**SAUSA300_1354 (Uncharacterized protein), Staphylococcus aureus [A0A0H2XHL1]**

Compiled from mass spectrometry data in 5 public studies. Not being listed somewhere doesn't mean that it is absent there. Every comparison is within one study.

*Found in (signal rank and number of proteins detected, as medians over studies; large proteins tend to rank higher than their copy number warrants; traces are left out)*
- cultured cells | rank 920 of 1500 (3 studies, 660 to 960)

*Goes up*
- Staphylococcus aureus JE2 (MRSA) cultures grown on agar; growth on bovine serum vs growth on BHI: 1.5x (n=5)

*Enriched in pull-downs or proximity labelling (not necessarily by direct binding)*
- Staphylococcus aureus USA300 Lac (JE2) cells, UV-irradiated, biotin-clicked and streptavidin-enriched; 6 µM L15 probe vs DMSO: 3.2x (n=4)